arl8a (ADP-ribosylation factor-like 8A), Danio rerio

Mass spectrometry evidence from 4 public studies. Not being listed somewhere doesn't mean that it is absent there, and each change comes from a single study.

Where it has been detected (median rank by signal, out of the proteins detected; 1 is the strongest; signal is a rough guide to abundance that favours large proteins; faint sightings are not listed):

embryo; no. 1400 of 3800 (1 study)
larval trunk; no. 2400 of 5700 (1 study)
liver; no. 2400 of 5200 (1 study)
PAC2 cells; no. 3200 of 6400 (1 study)